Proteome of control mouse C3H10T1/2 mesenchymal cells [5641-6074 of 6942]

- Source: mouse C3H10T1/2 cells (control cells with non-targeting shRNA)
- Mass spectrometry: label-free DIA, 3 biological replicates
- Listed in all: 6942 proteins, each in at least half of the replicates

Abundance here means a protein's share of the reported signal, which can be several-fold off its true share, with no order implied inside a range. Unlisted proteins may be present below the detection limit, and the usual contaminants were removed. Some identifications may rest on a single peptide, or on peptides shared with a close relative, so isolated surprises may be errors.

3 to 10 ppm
Protein AAR2 homolog (Aar2); ATP-binding cassette sub-family D member 2 (Abcd2); Protein ABHD13 (Abhd13); Actin-related protein 6 (Actr6); Adhesion G protein-coupled receptor A2 (Adgra2); Putative adenosylhomocysteinase 3 (Ahcyl2); 5-aminolevulinate synthase, non-specific, mitochondrial (Alas1); Alpha-1,2-mannosyltransferase ALG9 (Alg9); Protein angel homolog 2 (Angel2); Ankyrin repeat and IBR domain-containing protein 1 (Ankib1); Ankyrin repeat domain-containing protein 11 (Ankrd11); Ankyrin repeat and SAM domain-containing protein 3 (Anks3); Anthrax toxin receptor 1 (Antxr1); AP-5 complex subunit beta-1 (Ap5b1); AP-5 complex subunit zeta-1 (Ap5z1); Gamma-secretase subunit APH-1A (Aph1a); Amyloid protein-binding protein 2 (Appbp2); Rho GTPase-activating protein 24 (Arhgap24); AT-rich interactive domain-containing protein 4B (Arid4b/Arid4a).
Aryl hydrocarbon receptor nuclear translocator (Arnt); Arrestin-C (Arr3); ATP synthase F(1) complex subunit epsilon, mitochondrial (Atp5f1e); ATR-interacting protein (Atrip); UDP-GalNAc:beta-1,3-N-acetylgalactosaminyltransferase 1 (B3galnt1); Beta-1,3-glucosyltransferase (B3glct); BAR/IMD domain-containing adapter protein 2-like 1 (Baiap2l1); Bcl-2-like protein 13 (Bcl2l13); Bridge-like lipid transfer protein family member 3B (Bltp3b); Golgin-45 (Blzf1); Bromodomain-containing protein 8 (Brd8); Transcription factor IIIB 90 kDa subunit (Brf1); Protein BTG1 (Btg1); C2 domain-containing protein 2 (C2cd2); Voltage-dependent L-type calcium channel subunit beta-3 (Cacnb3/Cacnb2/Cacnb4/…); CDK2-associated and cullin domain-containing protein 1 (Cacul1); Calcium homeostasis modulator protein 2 (Calhm2); Guided entry of tail-anchored proteins factor CAMLG (Camlg); E3 ubiquitin-protein ligase CBL-B (Cblb).
Coiled-coil domain-containing protein 12 (Ccdc12); Coiled-coil domain-containing protein 174 (Ccdc174); Coiled-coil domain-containing protein 186 (Ccdc186); Coiled-coil domain-containing protein 91 (Ccdc91); Cyclin-L1 (Ccnl1); CD276 antigen (Cd276); CD9 antigen (Cd9); Cyclin-dependent kinase 20 (Cdk20); Cerebellar degeneration-related protein 2 (Cdr2); Chromodomain Y-like protein (Cdyl); Centrosomal protein of 162 kDa (Cep162); Centrosome-associated protein 350 (Cep350); Centrosomal protein of 41 kDa (Cep41); Chitinase domain-containing protein 1 (Chid1); Corepressor interacting with RBPJ 1 (Cir1); Protein CLEC16A (Clec16a); Claspin (Clspn); Calsyntenin-1 (Clstn1); C-Maf-inducing protein (Cmip).
CKLF-like MARVEL transmembrane domain-containing protein 3 (Cmtm3); CKLF-like MARVEL transmembrane domain-containing protein 6 (Cmtm6); CCR4-NOT transcription complex subunit 11 (Cnot11); CCR4-NOT transcription complex subunit 6 (Cnot6); Ubiquinone biosynthesis O-methyltransferase, mitochondrial (Coq3); Heme A synthase COX15 (Cox15); Cytochrome c oxidase assembly protein COX20, mitochondrial (Cox20); Cytochrome c oxidase subunit 5A, mitochondrial (Cox5a); Palmitoyl thioesterase CPT1C (Cpt1c); Death domain-containing protein CRADD (Cradd); Cardiolipin synthase (CMP-forming) (Crls1); Chondroitin sulfate N-acetylgalactosaminyltransferase 1 (Csgalnact1); Carboxy-terminal domain RNA polymerase II polypeptide A small phosphatase 1 (Ctdsp1); Alpha-catulin (Ctnnal1); Dapper homolog 3 (Dact3); Diacylglycerol lipase-beta (Daglb); m7GpppN-mRNA hydrolase (Dcp2); DCN1-like protein 2 (Dcun1d2); DCN1-like protein 3 (Dcun1d3).
DENN domain-containing protein 5A (Dennd5a); Short-chain dehydrogenase/reductase 3 (Dhrs3); Dehydrogenase/reductase SDR family member 9 (Dhrs9); Probable ATP-dependent RNA helicase DHX40 (Dhx40); Diablo IAP-binding mitochondrial protein (Diablo); Disks large-associated protein 4 (Dlgap4); Dystrophia myotonica WD repeat-containing protein (Dmwd); Protein DPCD (Dpcd); Dystrobrevin beta (Dtnb); Dual specificity protein phosphatase 19 (Dusp19); Cytoplasmic dynein 2 intermediate chain 1 (Dync2i1); E3 ubiquitin-protein ligase DZIP3 (Dzip3); Histone-lysine N-methyltransferase EHMT1 (Ehmt1); ER membrane protein complex subunit 3 (Emc3); BRCA2-interacting transcriptional repressor EMSY (Emsy); Ectonucleotide pyrophosphatase/phosphodiesterase family member 3 (Enpp3); EGF domain-specific O-linked N-acetylglucosamine transferase (Eogt); Enhancer of polycomb homolog 1 (Epc1); Enhancer of polycomb homolog 2 (Epc2).
Epiplakin (Eppk1); General transcription and DNA repair factor IIH helicase subunit XPD (Ercc2); DNA excision repair protein ERCC-5 (Ercc5); ETS domain-containing transcription factor ERF (Erf); Steroid hormone receptor ERR1 (Esrra/Esrrb); Electron transfer flavoprotein regulatory factor 1 (Etfrf1); ETS translocation variant 3 (Etv3); Protein EURL homolog (Eurl); Proteinase-activated receptor 1 (F2r); Protein FAM193A (Fam193a); Protein FAM32A (Fam32a); E3 ubiquitin-protein ligase FANCL (Fancl); FERM, ARHGEF and pleckstrin domain-containing protein 2 (Farp2); FAST kinase domain-containing protein 3, mitochondrial (Fastkd3); Fas-binding factor 1 (Fbf1); Probable fibrosin-1 (Fbrs); F-box only protein 21 (Fbxo21); F-box only protein 42 (Fbxo42); Ferredoxin-2, mitochondrial (Fdx2).
Protein fem-1 homolog B (Fem1b); Fibroblast growth factor 2 (Fgf2); Acidic fibroblast growth factor intracellular-binding protein (Fibp); Peptidyl-prolyl cis-trans isomerase FKBP14 (Fkbp14); Ribitol 5-phosphate transferase FKRP (Fkrp); FLYWCH-type zinc finger-containing protein 1 (Flywch1); Protein FMC1 homolog (Fmc1); Folliculin-interacting protein 1 (Fnip1); Fos-related antigen 1 (Fosl1); Forkhead box protein J3 (Foxj3); FERM domain-containing protein 4A (Frmd4a); FUN14 domain-containing protein 1 (Fundc1); Gigaxonin (Gan); Glutamyl-tRNA(Gln) amidotransferase subunit B, mitochondrial (Gatb); GTP cyclohydrolase 1 feedback regulatory protein (Gchfr); GRB10-interacting GYF protein 1 (Gigyf1); DNA replication complex GINS protein PSF1 (Gins1); PDZ domain-containing protein GIPC2 (Gipc2); Gap junction alpha-1 protein (Gja1).
Glucocorticoid-induced transcript 1 protein (Glcci1); Glutaredoxin-1 (Glrx); Guanine nucleotide-binding protein G(i) subunit alpha-3 (Gnai3); Guanine nucleotide-binding protein subunit beta-like protein 1 (Gnb1l); Guanine nucleotide-binding protein subunit beta-4 (Gnb4); Dihydroxyacetone phosphate acyltransferase (Gnpat); N-acetylglucosamine-1-phosphotransferase subunits alpha/beta (Gnptab); G patch domain-containing protein 8 (Gpatch8); Glypican-1 (Gpc1); Probable G-protein coupled receptor 150 (Gpr150); Protein C10 (Grcc10); Glutathione S-transferase C-terminal domain-containing protein (Gstcd); Glutathione S-transferase theta-1 (Gstt1); GTP-binding protein 10 (Gtpbp10); Histone deacetylase 5 (Hdac5); Heat shock factor-binding protein 1 (Hsbp1); Hyccin (Hycc1); IgE-binding protein (Iap); Islet cell autoantigen 1 (Ica1/Ica1l).
Little elongation complex subunit 2 (Ice2); Probable gluconokinase (Idnk); Intraflagellar transport protein 172 homolog (Ift172); Intraflagellar transport protein 52 homolog (Ift52); Intraflagellar transport protein 56 (Ift56); Intraflagellar transport protein 70A1 (Ift70a1/Ift70a2/Ift70b); Intraflagellar transport-associated protein (Iftap); U3 small nucleolar ribonucleoprotein protein IMP4 (Imp4); Inositol polyphosphate-4-phosphatase type I A (Inpp4a); Inositol hexakisphosphate kinase 1 (Ip6k1); Interleukin-1 receptor-associated kinase 4 (Irak4); Interferon regulatory factor 2-binding protein 2 (Irf2bp2); Integrin beta-3 (Itgb3); Junctional cadherin 5-associated protein (Jcad); Junction plakoglobin (Jup); Histone acetyltransferase KAT5 (Kat5); E3 ubiquitin-protein ligase KCMF1 (Kcmf1); BTB/POZ domain-containing protein KCTD20 (Kctd20); ER lumen protein-retaining receptor 2 (Kdelr2).
Lysine-specific histone demethylase 1B (Kdm1b); Lysine-specific demethylase 2B (Kdm2b); Lysine-specific demethylase 4A (Kdm4a); Protein KHNYN (Khnyn); Kinesin-like protein KIF13A (Kif13a); Kinesin light chain 4 (Klc4); Krueppel-like factor 3 (Klf3); Krueppel-like factor 5 (Klf5); Kelch-like protein 25 (Klhl25); Histone-lysine N-methyltransferase 2A (Kmt2a); Histone-lysine N-methyltransferase 2B (Kmt2b); Inactive histone-lysine N-methyltransferase 2E (Kmt2e/Setd5); Outer kinetochore KNL1 complex subunit KNL1 (Knl1); Krev interaction trapped protein 1 (Krit1); Neural cell adhesion molecule L1 (L1cam); Purine nucleoside phosphorylase LACC1 (Lacc1); Xylosyl- and glucuronyltransferase LARGE2 (Large2/Large1); Lymphoid enhancer-binding factor 1 (Lef1/Tcf7/Tcf7l2/…); LIM domain kinase 1 (Limk1).
LIM domain transcription factor LMO4 (Lmo4); Leiomodin-1 (Lmod1); Lysyl oxidase homolog 1 (Loxl1); Leucine-rich repeat and calponin homology domain-containing protein 4 (Lrch4); Leucine-rich repeat-containing protein 1 (Lrrc1); Leucine-rich repeat-containing protein 20 (Lrrc20); Protein LTO1 homolog (Lto1); MAD2L1-binding protein (Mad2l1bp); Mucosa-associated lymphoid tissue lymphoma translocation protein 1 homolog (Malt1); Alpha-mannosidase 2x (Man2a2); Beta-mannosidase (Manba); Dual specificity mitogen-activated protein kinase kinase 5 (Map2k5); N6-Methyl-AMP deaminase (Mapda); Mitogen-activated protein kinase 11 (Mapk11); MARCKS-related protein (Marcksl1); Matrilin-2 (Matn2); Membrane-bound acylglycerophosphatidylinositol O-acyltransferase MBOAT7 (Mboat7); Microcephalin (Mcph1); Mediator of RNA polymerase II transcription subunit 26 (Med26).
Homeobox protein Meis3 (Meis3); tRNA N(3)-cytidine methyltransferase METTL8, mitochondrial (Mettl8); Alpha-1,6-mannosylglycoprotein 6-beta-N-acetylglucosaminyltransferase A (Mgat5); Tectonic-like complex member MKS1 (Mks1); 72 kDa type IV collagenase (Mmp2); Max-binding protein MNT (Mnt); Mitochondrial inner membrane protein Mpv17 (Mpv17); Large ribosomal subunit protein mL43 (Mrpl43); Small ribosomal subunit protein uS12m (Mrps12); Ribosome-recycling factor, mitochondrial (Mrrf); Magnesium transporter MRS2 homolog, mitochondrial (Mrs2); Myocardin-related transcription factor B (Mrtfb); Microtubule cross-linking factor 3 (Mtcl3); Cytochrome c oxidase subunit 1 (Mtco1); Transcription termination factor 4, mitochondrial (Mterf4); Mitochondrial fission regulator 1 (Mtfr1); Mitochondrial fission regulator 2 (Mtfr2); Methenyltetrahydrofolate synthase domain-containing protein (Mthfsd); Phosphatidylinositol-3,5-bisphosphate 3-phosphatase MTMR4 (Mtmr4).
5-taurinomethyluridine-[tRNA] synthase subunit MTO1, mitochondrial (Mto1); Peptide chain release factor 1, mitochondrial (Mtrf1); Methionine synthase reductase (Mtrr); Microsomal triglyceride transfer protein large subunit (Mttp); c-Myc-binding protein (Mycbp); Unconventional myosin-X (Myo10); Myogenesis-regulating glycosidase (Myorg); Nucleus accumbens-associated protein 2 (Nacc2); Cytoplasmic protein NCK2 (Nck2); Nuclear receptor coactivator 2 (Ncoa2); Neuronal calcium sensor 1 (Ncs1); NADH dehydrogenase [ubiquinone] 1 alpha subcomplex subunit 2 (Ndufa2); NADH dehydrogenase [ubiquinone] 1 alpha subcomplex subunit 5 (Ndufa5); Endonuclease 8-like 3 (Neil3); Serine/threonine-protein kinase Nek1 (Nek1); Nuclear factor related to kappa-B-binding protein (Nfrkb); Nicolin-1 (Nicn1); Nucleoside diphosphate kinase 6 (Nme6); Nuclear receptor subfamily 2 group F member 6 (Nr2f6).
Neuropilin-2 (Nrp2); Protein NYNRIN (Nynrin); ORM1-like protein 1 (Ormdl1); Oxysterol-binding protein-related protein 5 (Osbpl5); OTU domain-containing protein 5 (Otud5); 3-oxoacyl-[acyl-carrier-protein] synthase, mitochondrial (Oxsm); Prolyl 4-hydroxylase subunit alpha-3 (P4ha3); Probable proline--tRNA ligase, mitochondrial (Pars2); Poly(rC)-binding protein 3 (Pcbp3); All trans-polyprenyl-diphosphate synthase PDSS1 (Pdss1); 6-phosphofructo-2-kinase/fructose-2,6-bisphosphatase 1 (Pfkfb1); GPI inositol-deacylase (Pgap1); PHD finger protein 11 (Phf11); PHD finger protein 20-like protein 1 (Phf20l1); PHD finger protein 24 (Phf24); Pleckstrin homology-like domain family A member 1 (Phlda1); PHD and RING finger domain-containing protein 1 (Phrf1); Phosphatidylinositol 4-kinase beta (Pi4kb); PRKCA-binding protein (Pick1).
GPI alpha-1,4-mannosyltransferase I, stabilizing subunit (Pigx); Phosphatidylinositol 3-kinase C2 domain-containing subunit gamma (Pik3c2g); Phosphatidylinositol 4,5-bisphosphate 3-kinase catalytic subunit beta isoform (Pik3cb); 1-phosphatidylinositol 4,5-bisphosphate phosphodiesterase delta-3 (Plcd3); Phospholipid phosphatase 2 (Plpp2); Phospholipid transfer protein (Pltp); Plexin-D1 (Plxnd1); Protein O-linked-mannose beta-1,2-N-acetylglucosaminyltransferase 1 (Pomgnt1); Serine/threonine-protein phosphatase with EF-hands 2 (Ppef2); Protein phosphatase 1 regulatory subunit 35 (Ppp1r35); Protein phosphatase 1 regulatory subunit 37 (Ppp1r37); Serine/threonine-protein phosphatase 6 regulatory subunit 2 (Ppp6r2); 5'-AMP-activated protein kinase subunit beta-2 (Prkab2); Endothelial protein C receptor (Procr); Mitochondrial ribonuclease P catalytic subunit (Prorp); Pre-mRNA-processing factor 39 (Prpf39); Pre-mRNA-processing factor 40 homolog B (Prpf40b); Proline-rich protein 12 (Prr12); Phosphatidylserine synthase 2 (Ptdss2).
Receptor-type tyrosine-protein phosphatase S (Ptprs); Probable peptidyl-tRNA hydrolase (Ptrh1); UPF0598 protein C8orf82 homolog (Q8VE95); Glutamyl-tRNA(Gln) amidotransferase subunit A, mitochondrial (Qrsl1); Sulfhydryl oxidase 1 (Qsox1); Coiled-coil domain-containing protein R3HCC1L (R3hcc1l); Guanine nucleotide exchange factor for Rab-3A (Rab3il1); Ras-related protein Rab-43 (Rab43); DNA repair protein RAD51 homolog 2 (Rad51b); DNA repair and recombination protein RAD54-like (Rad54l); Ral GTPase-activating protein subunit alpha-2 (Ralgapa2); Ras-specific guanine nucleotide-releasing factor RalGPS2 (Ralgps2); Rap1 GTPase-activating protein 2 (Rap1gap2); Ras association domain-containing protein 8 (Rassf8); Putative ribosome-binding factor A, mitochondrial (Rbfa); RNA-binding protein 45 (Rbm45); Roquin-1 (Rc3h1); ATP-dependent DNA helicase Q4 (Recql4); Retroelement silencing factor 1 (Resf1).
Regulator of G-protein signaling 17 (Rgs17); Serine/threonine-protein kinase RIO2 (Riok2); E3 ubiquitin ligase Rnf121 (Rnf121); E3 ubiquitin-protein ligase RNF8 (Rnf8); Protein rogdi homolog (Rogdi); Protein fantom (Rpgrip1l); Large ribosomal subunit protein eL29 (Rpl29); Ribonuclease P protein subunit p14 (Rpp14); Lysine-specific demethylase 9 (Rsbn1); RING finger and SPRY domain-containing protein 1 (Rspry1); Regulator of telomere elongation helicase 1 (Rtel1); Histone deacetylase complex subunit SAP30L (Sap30l); Store-operated calcium entry-associated regulatory factor (Saraf); Scavenger receptor class A member 3 (Scara3); Splicing regulator SDE2 (Sde2); Selenoprotein F (Selenof); Histone-lysine N-methyltransferase SETDB2 (Setdb2); Vesicle transport protein SFT2C (Sft2d3); Shugoshin 1 (Sgo1).
E3 ubiquitin-protein ligase SHPRH (Shprh); SUMO-interacting motif-containing protein 1 (Simc1); Signal-induced proliferation-associated 1-like protein 2 (Sipa1l2); NAD-dependent protein lipoamidase sirtuin-4, mitochondrial (Sirt4); Solute carrier family 23 member 2 (Slc23a2); Brain mitochondrial carrier protein 1 (Slc25a14); Mitochondrial glutathione transporter SLC25A40 (Slc25a40); Proton-coupled zinc antiporter SLC30A5 (Slc30a5); Zinc transporter 7 (Slc30a7); High affinity copper uptake protein 1 (Slc31a1); Acetyl-coenzyme A transporter 1 (Slc33a1); Solute carrier family 35 member E1 (Slc35e1); Sodium-coupled neutral amino acid symporter 2 (Slc38a2); Zinc transporter ZIP10 (Slc39a10); Cystine/glutamate transporter (Slc7a11); Sodium/hydrogen exchanger 1 (Slc9a1); Schlafen family member 2 (Slfn2); Sorting nexin-33 (Snx33); Son of sevenless homolog 1 (Sos1).
Sp110 nuclear body protein (Sp110); Sphingosine kinase 2 (Sphk2); DNA repair-scaffolding protein (Spidr); Protein spire homolog 1 (Spire1); Signal peptide peptidase-like 2A (Sppl2a); Signal peptide peptidase-like 2B (Sppl2b); Sterol regulatory element-binding protein 2 (Srebf2); Serum response factor (Srf); Lactosylceramide alpha-2,3-sialyltransferase (St3gal5); Alpha-N-acetyl-neuraminyl-2,3-beta-galactosyl-1,3-N-acetyl-galactosaminide alpha-2,6-sialyltransferase (St6galnac4); Serine/threonine-protein kinase 11-interacting protein (Stk11ip); Serine/threonine-protein kinase 25 (Stk25); Syntaxin-16 (Stx16); Syntaxin-binding protein 4 (Stxbp4); Extracellular sulfatase Sulf-2 (Sulf2); Sulfite oxidase, mitochondrial (Suox); STAGA complex 65 subunit gamma (Supt7l); Histone-lysine N-methyltransferase SUV39H1 (Suv39h1); TGF-beta-activated kinase 1 and MAP3K7-binding protein 2 (Tab2).
Transcription initiation factor TFIID subunit 2 (Taf2); Transcription initiation factor TFIID subunit 3 (Taf3); TRAF family member-associated NF-kappa-B activator (Tank); Putative deoxyribonuclease TATDN3 (Tatdn3); TBC1 domain family member 24 (Tbc1d24); TBC1 domain family member 7 (Tbc1d7); TRPM8 channel-associated factor 2 (Tcaf2); Transcription factor E2-alpha (Tcf3); AP-4 complex accessory subunit Tepsin (Tepsin); Transcription factor EB (Tfeb); 52 kDa repressor of the inhibitor of the protein kinase (Thap12); Threonine synthase-like 1 (Thnsl1); Metalloproteinase inhibitor 2 (Timp2); Tubulointerstitial nephritis antigen-like (Tinagl1); TIMELESS-interacting protein (Tipin); TLC domain-containing protein 1 (Tlcd1); Toll-like receptor 4 (Tlr4); Transmembrane and coiled-coil domains protein 1 (Tmcc1); Transmembrane protein 107 (Tmem107).
Transmembrane protein 138 (Tmem138); Transmembrane protein 87A (Tmem87a); Tumor necrosis factor receptor superfamily member 1B (Tnfrsf1b); E3 ubiquitin-protein ligase Topors (Topors); Tumor protein D53 (Tpd52l1); Tubulin polyglutamylase complex subunit 1 (Tpgs1); Protein-tyrosine sulfotransferase 2 (Tpst2); Transcriptional-regulating factor 1 (Trerf1); Tribbles homolog 3 (Trib3); Tripartite motif-containing protein 2 (Trim2); Tripartite motif-containing protein 30A (Trim30a); E3 ubiquitin-protein ligase TRIM41 (Trim41); Triple QxxK/R motif-containing protein (Triqk); tRNA dimethylallyltransferase (Trit1); Pseudouridylate synthase TRUB1 (Trub1); Testis-specific Y-encoded-like protein 1 (Tspyl1); Thiosulfate sulfurtransferase/rhodanese-like domain-containing protein 2 (Tstd2); Tubulin epsilon chain (Tube1); Tubby-related protein 4 (Tulp4).
Thioredoxin-interacting protein (Txnip); Peroxisomal leader peptide-processing protease (Tysnd1); Ubiquitin-conjugating enzyme E2 G2 (Ube2g2); Ubiquitin-fold modifier 1 (Ufm1); Serine/threonine-protein kinase ULK3 (Ulk3); Protein unc-80 homolog (Unc80); RING finger protein unkempt homolog (Unk); Putative E3 ubiquitin-protein ligase UNKL (Unkl); Ubiquinol-cytochrome c reductase complex assembly factor 5 (Uqcc5); Ubiquitin carboxyl-terminal hydrolase 45 (Usp45); Vasorin (Vasn); Guanine nucleotide exchange factor VAV2 (Vav2); V-set and immunoglobulin domain-containing protein 10 (Vsig10); WD repeat-containing protein 20 (Wdr20); Solute carrier family 53 member 1 (Xpr1); Xylosyltransferase 2 (Xylt2); YTH domain-containing protein 1 (Ythdc1); Zinc finger and BTB domain-containing protein 1 (Zbtb1); Zinc finger CCCH domain-containing protein 8 (Zc3h8).
Zinc finger CCHC domain-containing protein 17 (Zcchc17); Zinc finger CCHC domain-containing protein 8 (Zcchc8); AN1-type zinc finger protein 5 (Zfand5); Zinc finger homeobox protein 3 (Zfhx3/Zfhx4); Zinc finger protein 292 (Zfp292); mRNA decay activator protein ZFP36L2 (Zfp36l2); Zinc finger CCCH-type with G patch domain-containing protein (Zgpat); Zinc finger MYM-type protein 2 (Zmym2); Zinc finger MYM-type protein 3 (Zmym3); Zinc finger MYND domain-containing protein 11 (Zmynd11); Zinc finger protein 106 (Znf106); Zinc finger protein 24 (Znf24); Zinc finger protein 609 (Znf609); Zinc finger protein 800 (Znf800); E3 ubiquitin-protein ligase ZNRF1 (Znrf1); ZZ-type zinc finger-containing protein 3 (Zzz3).